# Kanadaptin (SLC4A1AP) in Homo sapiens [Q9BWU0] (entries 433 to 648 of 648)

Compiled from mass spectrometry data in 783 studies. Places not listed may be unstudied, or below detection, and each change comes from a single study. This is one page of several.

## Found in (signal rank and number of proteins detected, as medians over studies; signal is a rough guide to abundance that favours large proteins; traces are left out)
* lung endothelial cells	rank 4200 of 8500 (1 study)
* N/TERT-1 keratinocytes	rank 3800 of 6900 (1 study)
* oral squamous cell carcinoma	rank 3100 of 4600 (1 study)
* granulosa cells	rank 3500 of 5700 (1 study)
* articular chondrocytes	rank 3900 of 7200 (1 study)
* iPSC-derived cardiomyocytes	rank 3800 of 6500 (3 studies, 3000 to 3800)
* adrenal gland	rank 3900 of 6900 (2 studies, 3600 to 4200)
* iPSC-derived neurons	rank 4000 of 7500 (4 studies, 2100 to 5400)
* prostate cancer organoids	rank 3900 of 7100 (1 study)
* dermal lymphatic endothelial cells	rank 3200 of 4600 (1 study)
* midbrain organoids	rank 3700 of 6300 (1 study)
* blood outgrowth endothelial cells	rank 4300 of 8300 (1 study)
* liver	rank 4100 of 7500 (2 studies, 3700 to 4500)
* PEO1 cells	rank 3800 of 6300 (1 study)
* cardiac endothelial cells	rank 4400 of 8400 (1 study)
* head and neck squamous cell carcinoma tumor	rank 4600 of 9200 (1 study)
* pancreas	rank 3800 of 6300 (2 studies)
* HFF-1 cells	rank 4100 of 7200 (2 studies, 3500 to 4700)
* exocrine pancreas	rank 4000 of 6700 (1 study)
* colon	rank 3700 of 5800 (2 studies, 3000 to 4400)
* kidney tubulointerstitium	rank 4000 of 6800 (1 study)
* blastocyst	rank 3700 of 5800 (1 study)
* DKFZ-BT40 cells	rank 3600 of 5600 (1 study)
* neutrophils	rank 3400 of 5000 (1 study)
* tonsil	rank 3500 of 5000 (1 study)
* OV231 cells	rank 4200 of 7200 (1 study)
* kidney cortex	rank 3900 of 6200 (1 study)
* SW1463 cells	rank 4600 of 8600 (1 study)
* cultured adipocytes	rank 3900 of 6000 (1 study)
* lung tumor	rank 3900 of 5800 (2 studies, 3300 to 4400)
* iPSC-derived macrophages	rank 3700 of 5300 (3 studies, 2200 to 5000)
* prefrontal cortex	rank 4700 of 8500 (1 study)
* intestinal organoid monolayers (Homo sapiens with microbial community)	rank 4100 of 6300 (1 study)
* pancreatic neuroendocrine neoplasm	rank 4500 of 7000 (1 study)
* colon organoids	rank 4800 of 7500 (1 study)
* iPSC-derived dopaminergic neurons	rank 5900 of 8800 (1 study)

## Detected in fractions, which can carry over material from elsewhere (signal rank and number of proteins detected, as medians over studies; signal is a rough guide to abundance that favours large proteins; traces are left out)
* HEK293T cells, microsomes	rank 840 of 6400 (1 study)
* fibroblasts, nucleus (Homo sapiens with Murine respirovirus)	rank 1100 of 6600 (1 study)
* K562 cells, NP-40-soluble fraction	rank 1000 of 5400 (1 study)
* fibroblasts, nucleus	rank 1200 of 6600 (1 study)
* pancreatic cancer cell lines, culture medium	rank 1000 of 4100 (1 study)
* lung cancer cell lines, culture medium	rank 1100 of 4100 (1 study)
* colorectal cancer cell lines, culture medium	rank 1100 of 4100 (1 study)
* HEK293F cells, nucleus	rank 1400 of 5100 (1 study)
* fibroblasts, cytosol (Homo sapiens with Murine respirovirus)	rank 1600 of 5900 (1 study)
* fibroblasts, cytosol	rank 1700 of 6100 (1 study)

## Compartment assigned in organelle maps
* nucleus	NCI-H1568 cells, NCI-H1975 cells, NCI-H2009 cells, NCI-H727 cells, liver, SGBS adipocytes, SGBS preadipocytes
* cytosol	U2OS cells, HEK293 cells, A549 cells
* nucleosol	HCC827 cells, MCF7 cells, NCI-H322 cells

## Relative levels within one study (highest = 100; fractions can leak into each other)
* SIG-M5 cells 100, NB4 cells 98, PL-21 cells 93, SET-2 cells 91, down to Kasumi-1 cells 36
* RPMI-7951 cells 100, SK-MEL-3 cells 84, G-361 cells 78, SH-4 cells 70, down to A375 cells 48
* pelvis 100, vertebra 83, skull 47
* PH5CH hepatocytes 100, HLE cells 82, HLF cells 75, SNU-182 cells 73, down to SNU-387 cells 36
* SW1990 cells 100, MIA PaCa-2 cells 84, Panc 10.05 cells 68, AsPC-1 cells 64, down to PANC-1 cells 43
* PH5CM-LTb1 cells 100, PH5CH cells 97, PH5CH-LTm cells 93, HLE cells 80, down to SNU-387 cells 35
* fractions of HEK293T cells: microsomes 100, whole 45, REEP5-positive ER membrane vesicles 32
* fractions of MDA-MB-231 cells: large extracellular vesicles 100, small extracellular vesicles 36, blebbisomes 21, motile vesicles 13

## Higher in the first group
* PeS-9 (4 µM, 48 h) vs DMSO vehicle, in human 22Rv1 prostate cancer cells: 1.6× (n=3)
* CR-1-31-B (10 nM, 36 h) vs DMSO, in human A375 melanoma cells: 1.6× (n=4)
* actinomycin D + nutlin-3a vs untreated, in human A549 lung carcinoma cells (lysate): 2.1× (n=3)
* NS1 G184R vs NS1 G184 virus (dsRNA-binding mutant, F103/M106 background), in human A549 cells: 1.8× (n=6)
* EBV infection (2 days) vs uninfected, in primary B cells isolated from human peripheral blood and cultured: 1.5× (n=3)
* EBV infection (4 days) vs uninfected, in primary B cells isolated from human peripheral blood and cultured: 1.4× (n=3)
* EBV infection (7 days) vs uninfected, in primary B cells isolated from human peripheral blood and cultured: 1.3× (n=3)
* triple-negative breast tumor vs matched adjacent non-tumor tissue, in surgically resected breast tissue from patients with triple-negative breast cancer: 2× (n=9)
* 3D culture vs 2D culture, in human C3A hepatocellular carcinoma cells: 1.7× (n=3)
* colorectal cancer tumor vs adjacent normal tissue, in colon tissue from colorectal cancer patients: 1.7× (n=45)
* invasive carcinoma vs FOXJ1-negative epithelium, in laser-microdissected epithelial cells from human fallopian tube lesions and high-grade serous carcinoma: 1.6× (n=6)
* heat shock vs control, in crude chromatin fraction of human HEK293 cells: 3.1× (n=3)
* heat shock followed by recovery vs control, in crude chromatin fraction of human HEK293 cells: 4× (n=3)
* HNF4A DNA-binding domain deletion vs wild type, at day 9, in hepatic progenitor cells (day 9 of differentiation) derived from human embryonic stem cells: 1.6× (n=4)
* HCMV infection (72 h) vs mock, in wild-type cells, in human HFF-1 foreskin fibroblasts: 1.6× (n=4)
* elesclomol with CuCl2 vs vehicle (DMSO), in human HT-1080 fibrosarcoma cells: 1.3× (n=3)
* 25 µM mitragynine (24 h) vs DMSO vehicle, in human HT-29 colorectal adenocarcinoma cells: 6.6× (n=5)
* 50 µM mitragynine (24 h) vs DMSO vehicle, in human HT-29 colorectal adenocarcinoma cells: 2.6× (n=5)
* DMAG-17 (3 days) vs untreated, in proliferative early-passage human IMR90 lung fibroblasts: 1.5× (n=3)
* iPSC 201B7 vs parental dermal fibroblasts, in human induced pluripotent stem cells 201B7 vs human dermal fibroblasts HDF1388 in culture: 1.8× (n=3)
* day 3 vs day 0 of doxycycline-induced NGN3 differentiation, in human NGN3-inducible iPSC-derived neurons (NGN3m line) differentiated in culture: 1.6× (n=3)
* hepatocellular carcinoma tumor vs adjacent non-tumor tissue, in liver tissue from patients with hepatocellular carcinoma: 2.7× (n=124)
* CAF-induced MDSC vs immature dendritic cells, in monocyte-derived myeloid cells from healthy human blood donors: 1.5× (n=3)
* IGF1 supplementation vs none, day 3 of differentiation, in primary human myotubes differentiated in culture from skeletal muscle myoblasts in serum-free medium: 2× (n=4)
* STAU1 knockdown vs control, in human RD embryonal rhabdomyosarcoma cells: 1.7× (n=3)
* 12 h after enzymatic dissociation vs undissociated monolayer, in human induced pluripotent stem cell-derived retinal pigment epithelium monolayers: 1.3× (n=3)
* 48 h after enzymatic dissociation vs undissociated monolayer, in human induced pluripotent stem cell-derived retinal pigment epithelium monolayers: 1.4× (n=3)
* Pladienolide B (1.5 nM, 48 h) vs untreated, in human SW620 colorectal adenocarcinoma cells: 1.4× (n=3)
* TNF plus cycloheximide (24 h) vs before treatment, in culture supernatant of human THP-1 cells: quantified only in 24 h (n=4)

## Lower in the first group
* 6 Gy irradiation (48 h) vs untreated, in PBRM1 knockout cells, in human 1BR3-hTERT immortalized fibroblasts: 1.5× (n=2)
* thalidomide-degrader-resistant vs parental, in human A1847 ovarian cancer cells: 1.8× (n=4)
* RTCB knockout vs non-targeting control, both pre-treated with interferon alpha, in human A549 lung adenocarcinoma cells pre-treated with interferon alpha: 1.6× (n=4)
* cortical organoids (IDMA medium) vs undifferentiated iPSCs, in 10-week cortical organoids differentiated from human induced pluripotent stem cells vs human induced pluripotent stem cells (UCLiOO017-A-1 line): 1.6× (n=3)
* cortical organoids (BrainPhys medium) vs undifferentiated iPSCs, in 10-week cortical organoids differentiated from human induced pluripotent stem cells vs human induced pluripotent stem cells (UCLiOO017-A-1 line): 2.9× (n=3)
* 5 µM FRB44 vs untreated, in patient-derived GNS166 glioma stem cells cultured as adherent neural stem cell cultures: 2.1× (n=4)
* 5 µM FRB56 vs untreated, in patient-derived GNS166 glioma stem cells cultured as adherent neural stem cell cultures: 1.9× (n=4)
* gefitinib-resistant HCC827/GR vs parental HCC827, in human HCC827 lung adenocarcinoma cells: 2× (n=3)
* Orf9b expression vs mock, in TOM70 knockdown cells, in human HEK293 cells grown on glucose medium: quantified only in TOM70 KD mock (n=4)
* HA-tagged Orf9b expression vs mock, in wild-type cells, in human HEK293 cells grown on galactose medium: quantified only in WT mock (n=4)
* narciclasine (24 h) vs DMSO, in human HMC3 microglial cells: 1.9× (n=3)
* Torin2 (24 h) vs DMSO, in human HMC3 microglial cells: 1.5× (n=3)
* miR-940 overexpression vs control pre-miR transfection, in human HT-1080 fibrosarcoma cells: 2.2× (n=4)
* day 7 vs day 0 of differentiation, in human imBMEP-A immortalized bone marrow erythroid progenitor cells: 2.9× (n=8)
* serum starvation (0.01% FBS, 1 day) vs complete medium, in proliferative early-passage human IMR90 lung fibroblasts: 1.7× (n=3)
* induced hepatocytes vs iPSCs, both control, in induced hepatocytes differentiated from human iPSCs in culture vs human induced pluripotent stem cells: 1.5× (n=5)
* Ngn2-induced neurons (18 days) vs hiPSCs, in human hiPSC-derived Ngn2-induced neurons vs human hiPSCs: 2.6× (n=2)
* day 14 of neuronal induction vs undifferentiated iPSCs, in human iPSC-derived cells carrying doxycycline-inducible NGN2, cultured feeder-free: 1.9× (n=3)
* day 60 vs day 5 of maturation, wild type, in human iPSC-derived cardiomyocytes: 5.5× (n=3)
* day 60 vs day 5 of maturation, cTnC D65A mutant, in human iPSC-derived cardiomyocytes: 8.4× (n=3)
* day 17 of differentiation vs day 0, in human induced pluripotent stem cells differentiated into keratinocytes in culture: 1.6× (n=5)
* day 10 of neuronal differentiation vs undifferentiated iPSCs, in human KOLF2.1J iPSCs differentiated into neurons in culture: 2× (n=5)
* day 14 of neuronal differentiation vs undifferentiated iPSCs, in human KOLF2.1J iPSCs differentiated into neurons in culture: 2.2× (n=5)
* day 21 of neuronal differentiation vs undifferentiated iPSCs, in human KOLF2.1J iPSCs differentiated into neurons in culture: 2.2× (n=5)
* day 28 of neuronal differentiation vs undifferentiated iPSCs, in human KOLF2.1J iPSCs differentiated into neurons in culture: 1.7× (n=5)
* day 5 vs day 0 of doxycycline-induced NGN3 differentiation, in human NGN3-inducible iPSC-derived neurons (NGN3m line) differentiated in culture: 2.1× (n=3)
* day 5 vs day 3 of doxycycline-induced NGN3 differentiation, in human NGN3-inducible iPSC-derived neurons (NGN3m line) differentiated in culture: 3.4× (n=3)
* day 11 of differentiation vs day 0 iPSCs, in human Ff-I01 iPSCs differentiated into hepatocyte-like cells in 2D culture: 1.4× (n=3)
* day 13 of differentiation vs day 0 iPSCs, in human Ff-I01 iPSCs differentiated into hepatocyte-like cells in 2D culture: 1.9× (n=3)
* day 17 of differentiation vs day 0 iPSCs, in human Ff-I01 iPSCs differentiated into hepatocyte-like cells in 2D culture: 3× (n=2)
* day 21 of differentiation vs day 0 iPSCs, in human Ff-I01 iPSCs differentiated into hepatocyte-like cells in 2D culture: 1.9× (n=3)
* PMA vs untreated, in SNORD91A-inactivated cells, in human K562 cells with SNORD91A gene inactivated: 1.6× (n=4)
* imatinib-resistant ImR vs parental K562, both drug-free, in human K562 chronic myeloid leukemia cells and their imatinib-resistant derivative ImR: 1.5× (n=4)
* day 15 of differentiation vs day 0, wild type, in human LUHMES cells differentiated towards neurons in culture: 1.9× (n=3)
* CD44 siRNA knockdown vs control, in human MDA-MB-231 breast cancer cells: 1.3× (n=3)
* palbociclib (7 days) vs DMSO, in serum-containing medium, in human MDA-MB-231 breast cancer cells: 2× (n=2)
* palbociclib (7 days) vs DMSO, serum-free medium for the last 24 h, in human MDA-MB-231 breast cancer cells: 1.8× (n=3)
* ALKAL2 with lorlatinib vs ALKAL2 alone, 24 h, in human NB1 neuroblastoma cells: 1.3× (n=2)
* day 3 vs day 0 of neuronal induction, 2D culture, in human ReNcell neural stem cells differentiated into neurons: 1.8× (n=2)
* day 8 vs day 0 of neuronal induction, 2D culture, in human ReNcell neural stem cells differentiated into neurons: 2.1× (n=2)
* day 18 vs day 0 of neuronal induction, 2D culture, in human ReNcell neural stem cells differentiated into neurons: 2.3× (n=2)
* day 3 vs day 0 of neuronal induction, 3D culture, in human ReNcell neural stem cells differentiated into neurons: 1.3× (n=2); this study has 2 more such comparisons
* retinoic acid (7 days) vs vehicle, in human SH-SY5Y neuroblastoma cells: quantified only in vehicle 7 d (n=3)
* FT671 vs DMSO, undifferentiated, in human SH-SY5Y neuroblastoma cells: 2× (n=3)
* retinoic acid in 10% FBS for 6 days vs undifferentiated, in human SH-SY5Y neuroblastoma cells: 1.7× (n=3)
* retinoic acid then retinoic acid plus TPA in 10% FBS for 6 days vs undifferentiated, in human SH-SY5Y neuroblastoma cells: 1.7× (n=3)
* retinoic acid in 3% FBS for 6 days vs undifferentiated, in human SH-SY5Y neuroblastoma cells: 1.7× (n=3)
* differentiation for 10 days vs undifferentiated, wild type, in human SH-SY5Y neuroblastoma cells: 1.7× (n=3)
* SW620 vs SW480 cells, in human SW620 colorectal adenocarcinoma cells vs human SW480 colorectal adenocarcinoma cells: 1.3× (n=3)
* aging vs control, in human WI-38 fibroblast cells: 2.1×

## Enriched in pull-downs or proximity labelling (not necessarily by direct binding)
* N-terminal miniTurbo-SOX10 pull-down vs NLS-miniTurbo control, in streptavidin pull-downs of biotinylated proteins from human A375 melanoma cells expressing miniTurbo-tagged SOX10 vs streptavidin pull-downs of biotinylated proteins from human A375 melanoma cells expressing nuclear-localized miniTurbo: quantified only in mT-SOX10 (n=3)
* p62 pull-down vs IgG control, untreated cells, in anti-p62 immunoprecipitates from human A549 cells vs IgG control immunoprecipitates from human A549 cells: 4.1× (n=4)
* BirA*-TLK2 pull-down vs BirA* alone, in streptavidin pull-downs of biotinylated proteins from human AD-293 cells transiently expressing BirA* fusions, grown with biotin: 2.6× (n=9)
* IL-23alpha co-IP vs empty vector, both UV-irradiated, in co-immunoprecipitates from transfected human cells: 4.3× (n=3)
* modified AMANZI A RNA pull-down vs sense control RNA pull-down, in RNA pull-downs from nuclear extract of human cultured cells: quantified only in AMANZI A modified (n=3)
* unmodified AMANZI A RNA pull-down vs sense control RNA pull-down, in RNA pull-downs from nuclear extract of human cultured cells: quantified only in AMANZI A unmodified (n=3)
* AMANZI G RNA pull-down vs sense control RNA pull-down, in RNA pull-downs from nuclear extract of human cultured cells: quantified only in AMANZI G (n=3)
* XIST RNA FISH+ labeling vs control, in streptavidin pull-downs of biotinylated proteins from fixed human cultured cells: 2.3× (n=3)
* His-VAPA pull-down vs His-GFP alone, in His-tag pull-downs from cultured human cells: 7× (n=4)
* BirA*-ARGLU1 pull-down vs BirA* alone, both vehicle-treated, in BioID streptavidin pull-downs of BirA*-ARGLU1 from human Flp-In T-REx 293 cells vs streptavidin pull-downs of BirA* control from human Flp-In T-REx 293 cells: 16× (n=2)
* full-length RNPS1-TurboID vs NLS-TurboID control, in streptavidin pull-downs of biotinylated proteins from human HEK293 Flp-In T-REx cells expressing FLAG-TurboID constructs: 2.2× (n=4)
* EHMT2-BirA*Flag pull-down vs BirA*Flag alone, in streptavidin pull-downs from human HEK293 cells: 4.7× (n=3)
* BirA*Flag-tLT330 pull-down vs BirA*Flag alone, in streptavidin pull-downs from human HEK293 cells: 2.9× (n=3)
* tLT330-BirA*Flag pull-down vs BirA*Flag alone, in streptavidin pull-downs from human HEK293 cells: 3.8× (n=3)
* H1.2 pull-down vs empty beads, in Strep-Tactin pull-downs from human HEK293T cell lysate: 350× (n=3)
* H1.2 pull-down vs beads only, in Strep-tag pull-downs from human HEK293T cell lysate with recombinant H1.2 bait vs Strep-tag pull-downs from human HEK293T cell lysate with no bait protein: 31× (n=3)
* TurboID-FOXQ1 pull-down vs TurboID alone, in streptavidin pull-downs from human HEK293T cells expressing TurboID, treated with biotin: 3.7× (n=4)
* GFP-PP1-NIPP1 pull-down vs GFP alone, in anti-GFP pull-downs from human HEK293T cells: quantified only in GFP-PP1-NIPP1 (n=3)
* APEX2-lamin A fusion vs free APEX2, in streptavidin pull-downs of biotinylated proteins from live human HEK293T cells expressing APEX2 constructs: 2× (n=4)
* SunTag-lamin A vs untagged lamin A, in streptavidin pull-downs from paraformaldehyde-fixed human HEK293T cells expressing lamin A, labelled in trans with scFv-APEX2: 2× (n=3)
* IRF9-TurboID vs TurboID-GFP, both with IFN-α2 for 120 min, in streptavidin pull-downs of biotinylated proteins from human MRC-5/hTERT lung fibroblasts expressing TurboID fusions: quantified only in IRF9 120 min (n=3)
* anti-PCGF6 pull-down vs rabbit IgG, DMSO-treated cells, in RIME pull-downs from human OCI-Ly7 lymphoma cells: quantified only in PCGF6 DMSO (n=4)
* TurboID-TAp53β pull-down vs TurboID alone, in streptavidin pull-downs from human U2OS Flp-In T-REx cells expressing TurboID fusions, induced with tetracycline for 24 h: 7.4× (n=3)
* TurboID-TAp53γ pull-down vs TurboID alone, in streptavidin pull-downs from human U2OS Flp-In T-REx cells expressing TurboID fusions, induced with tetracycline for 24 h: 2.9× (n=3)
* TurboID-Δ133p53α pull-down vs TurboID alone, in streptavidin pull-downs from human U2OS Flp-In T-REx cells expressing TurboID fusions, induced with tetracycline for 24 h: 4.5× (n=3)
* TurboID-Δ133p53β pull-down vs TurboID alone, in streptavidin pull-downs from human U2OS Flp-In T-REx cells expressing TurboID fusions, induced with tetracycline for 24 h: 3.1× (n=3)
* TurboID-Δ40p53α pull-down vs TurboID alone, in streptavidin pull-downs from human U2OS Flp-In T-REx cells expressing TurboID fusions, induced with tetracycline for 24 h: 11× (n=3)

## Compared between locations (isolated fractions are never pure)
* membrane/organelle fraction vs cytosol, resting cells, in Homo sapiens CD4+ T cells: 1.7× higher (n=3)
* fibroblasts vs iPSCs, in Homo sapiens: 1.4× lower (n=3)
* nuclear vs cytoplasmic fraction, mock-infected, in Homo sapiens foreskin fibroblasts: 3× higher (n=3)
* nuclear fraction vs cytoplasmic fraction, in Homo sapiens HEK293F cells: 2.2× higher (n=4)
* microsomes vs cell lysate, in human HEK293T cells expressing cleavable epitope-tagged REEP5: 2.2× higher (n=3)
* HepG2 cells vs PH5CH hepatocytes, in Homo sapiens: 1.6× lower (n=3)
* KURAMOCHI vs NIHOVCAR3 cells, in Homo sapiens: 4.2× lower (n=6)
* liver sinusoidal endothelial cells vs hepatocytes, in Homo sapiens: 7.7× higher (n=3)
* MoVes vs small EVs, in extracellular vesicles from human MDA-MB-231 breast cancer cells: 2.7× lower (n=3)
* nucleus vs cytosol, in human neural stem cells: 1.5× lower (n=4)
* RKO cells vs iPSCs, in Homo sapiens: 1.3× lower (n=3)
* skull vs pelvis, in Homo sapiens: 2.2× lower (n=15)
* skull vs vertebra, in Homo sapiens: 1.8× lower (n=15)

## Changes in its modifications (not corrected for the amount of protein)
* K251 acetylation (Q9BWU0): MS-275 (3 µM, 24 h) vs untreated, in human HAP1 cells: 1.6× lower (n=3)
* K34 acetylation (Q9BWU0): KANSL2 knockout vs wild type, in human JJN3 multiple myeloma cells: 1.8× lower (n=4)
* K703 acetylation (Q9BWU0): MS-275 (3 µM, 6 h) vs untreated, in human HAP1 cells: 1.3× higher (n=3)
* K703 acetylation (Q9BWU0): MS-275 (3 µM, 24 h) vs untreated, in human HAP1 cells: 1.4× higher (n=3)
* S258 phosphorylation (Q9BWU0): DYRK1A(WT)-SFB overexpression vs parental, in human RPE-1 retinal pigment epithelial cells: 1.5× higher (n=4)
* S258 phosphorylation (Q9BWU0): 2 µM rosiglitazone vs solvent control, in differentiated human SGBS adipocytes at day 12: 1.8× higher (n=4)
* S258 phosphorylation (Q9BWU0): differentiated adipocytes (solvent) vs preadipocytes, in differentiated human SGBS adipocytes at day 12 vs human SGBS preadipocytes: 4× lower (n=4)
* S258 phosphorylation (Q9BWU0): LB-100 (4 µM, 12 h) vs untreated, in human SW-480 colorectal adenocarcinoma cells: 1.6× lower (n=4)
* S28 phosphorylation (Q9BWU0): 10% serum (10 min) vs untreated, in human cardiac myocytes (HCM) in culture: 1.7× higher (n=4)
* S28 phosphorylation (Q9BWU0): MRTX1257 (24 h) vs DMSO, in human NCI-H358 lung cancer cells: 1.6× lower (n=4)
* S28 phosphorylation (Q9BWU0): Salmonella infection (30 min) vs uninfected, in human HCT116 cells: 1.7× lower (n=3)
* S28 phosphorylation (Q9BWU0): MRTX1257 (24 h) vs DMSO, in human MIA PaCa-2 pancreatic cancer cells: 1.7× lower (n=4)
* S28 phosphorylation (Q9BWU0): cisplatin for 24 h vs untreated, V5 control cells, in human OVCAR5 ovarian cancer cells: 2.2× lower (n=4)
* S28 phosphorylation (Q9BWU0): vvDD-IL2 vaccinia virus infection vs mock, in human PANC-1 pancreatic carcinoma cells: 1.4× lower (n=4)
* S28 phosphorylation (Q9BWU0): SCF (8 min) vs untreated, in human skin-derived mast cells cultured from skin: 1.8× higher (n=3)
* S28 phosphorylation (Q9BWU0): SCF (30 min) vs untreated, in human skin-derived mast cells cultured from skin: 2.9× higher (n=3)
* S28 phosphorylation (Q9BWU0): SCF (8 min) vs untreated, in human skin-derived mast cells cultured from foreskin tissue: 1.8× higher (n=3)
* S28 phosphorylation (Q9BWU0): SCF (30 min) vs untreated, in human skin-derived mast cells cultured from foreskin tissue: 2.9× higher (n=3)
* S28 phosphorylation (Q9BWU0): 8 days vs 0 min of differentiation, in human pluripotent stem cells differentiating into cerebral organoids: 1.4× lower (n=4)
* S28 phosphorylation (Q9BWU0): MRTX1257 (24 h) vs DMSO, in human SW837 colorectal cancer cells: 1.4× lower (n=4)
* S412 phosphorylation (Q9BWU0): RICTOR shRNA vs scrambled shRNA, both not irradiated, in human ACHN kidney cancer cells with RICTOR shRNA vs human ACHN kidney cancer cells with scrambled shRNA: 32× higher (n=4)
* S412 phosphorylation (Q9BWU0): cardiac progenitor cell EVs (30 min) vs PBS, in human HMEC-1 microvascular endothelial cells: 2.2× lower (n=3)
* S412 phosphorylation (Q9BWU0): kinase-dead DYRK1A(K188R)-SFB vs wild-type DYRK1A-SFB overexpression, in human RPE-1 retinal pigment epithelial cells: 2.2× lower (n=4)
* S412 phosphorylation (Q9BWU0): MRTX1257 (72 h) vs DMSO, in human SW837 colorectal cancer cells: 2.4× lower (n=4)
* S460 phosphorylation (Q9BWU0): USP7 inhibitor (2 h) vs untreated, in human retinal pigment epithelial cells: 1.6× higher (n=3)
* S460 phosphorylation (Q9BWU0): USP7 inhibitor (4 h) vs untreated, in human retinal pigment epithelial cells: 1.4× higher (n=2)
* S478 phosphorylation (Q9BWU0): brigatinib (2.5 µM, 24 h) vs untreated, in human OVCAR-8 ovarian cancer cells: 1.5× higher (n=3)
* S478 phosphorylation (Q9BWU0): copanlisib plus subasumstat (24 h) vs vehicle control (24 h), in human pancreatic ductal adenocarcinoma cells: 1.8× lower (n=3)
* S655 phosphorylation (Q9BWU0): cisplatin for 24 h vs untreated, V5-CT45 cells, in human OVCAR5 ovarian cancer cells: quantified only in CT45 cisplatin 24h (n=4)
* S658 phosphorylation (Q9BWU0): cisplatin for 24 h vs untreated, V5-CT45 cells, in human OVCAR5 ovarian cancer cells: 4.1× higher (n=4)
* S658 phosphorylation (Q9BWU0): brigatinib (2.5 µM, 24 h) vs untreated, in human OVCAR-8 ovarian cancer cells: 1.4× higher (n=3)
* S658 phosphorylation (Q9BWU0): 8 days vs 0 min of differentiation, in human pluripotent stem cells differentiating into cerebral organoids: 1.4× lower (n=4)
* S658 phosphorylation (Q9BWU0): ionizing irradiation vs untreated, urea lysis, in human U2OS osteosarcoma cells: 4.6× higher (n=3)
* S658 phosphorylation (Q9BWU0): ionizing irradiation vs untreated, RNA-Bee lysis, in human U2OS osteosarcoma cells: 4.2× higher (n=3)
* S90 phosphorylation (Q9BWU0): 10% serum (10 min) vs untreated, in human cardiac myocytes (HCM) in culture: 2.2× higher (n=4)
* S90 phosphorylation (Q9BWU0): MRTX1257 (72 h) vs DMSO, in human NCI-H358 lung cancer cells: 1.4× lower (n=4)
* S90 phosphorylation (Q9BWU0): MRTX1257 (24 h) vs DMSO, in human MIA PaCa-2 pancreatic cancer cells: 1.4× lower (n=4)
* S90 phosphorylation (Q9BWU0): LB-100 (4 µM, 12 h) vs untreated, in human SW-480 colorectal adenocarcinoma cells: 3.2× higher (n=4)
* T416 phosphorylation (Q9BWU0): 2 µM rosiglitazone vs solvent control, in differentiated human SGBS adipocytes at day 12: 2.7× higher (n=4)
* Y410 phosphorylation (Q9BWU0): kinase-dead DYRK1A(K188R)-SFB vs wild-type DYRK1A-SFB overexpression, in human RPE-1 retinal pigment epithelial cells: 1.9× lower (n=4)